== CL 18:2_18:2_18:2_20:4 ==

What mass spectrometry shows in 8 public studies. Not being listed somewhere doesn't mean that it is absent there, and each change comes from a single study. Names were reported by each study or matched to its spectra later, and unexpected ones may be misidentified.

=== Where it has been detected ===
* kidney (Mus musculus): 2 studies
* cerebrum (Mus musculus): 2 studies
* blood plasma (Homo sapiens): 1 study
* adrenal gland (Mus musculus): 1 study
* eye (Mus musculus): 1 study
* small intestine (Mus musculus): 1 study
* lung airways (Mus musculus): 1 study
* liver (Mus musculus): 1 study
* spinal cord (Mus musculus): 1 study
* bone marrow-derived macrophages (Mus musculus): 1 study

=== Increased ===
* bone marrow-derived macrophages from mice | LPS plus IFNγ vs untreated | 4.7× (n=4)